== Arabidopsis thaliana Succinate dehydrogenase subunit 4, mitochondrial (SDH4) ==

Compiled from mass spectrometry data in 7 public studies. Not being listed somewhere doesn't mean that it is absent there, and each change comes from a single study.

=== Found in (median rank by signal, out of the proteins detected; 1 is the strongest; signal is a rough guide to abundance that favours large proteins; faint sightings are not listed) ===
root | #2400 of 6600 (3 studies, 2100 to 5100)
seed | #3800 of 7800 (1 study)
whole plant | #4700 of 8500 (2 studies, 3600 to 5800)

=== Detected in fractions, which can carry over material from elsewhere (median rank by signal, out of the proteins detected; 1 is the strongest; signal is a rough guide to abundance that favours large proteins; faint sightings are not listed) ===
pollen, mitochondria | #170 of 880 (1 study)